Sus scrofa XP_003124542.3, tripartite motif-containing protein 72

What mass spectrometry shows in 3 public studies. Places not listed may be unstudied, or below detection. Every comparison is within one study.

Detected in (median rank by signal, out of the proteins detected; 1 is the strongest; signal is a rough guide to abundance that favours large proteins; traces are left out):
  skeletal muscle (thigh) | rank 94 of 1700 (1 study)
  skeletal muscle | rank 98 of 1800 (2 studies, 82 to 120)
  skeletal muscle (upper arm) | rank 95 of 1600 (1 study)
  triceps brachii muscle | rank 77 of 950 (1 study)
  biceps femoris muscle | rank 83 of 910 (1 study)

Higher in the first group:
  differentiated vs proliferating, DMD, in satellite cells isolated from skeletal muscle of 3-day-old pigs and expanded in culture: 11x (n=4)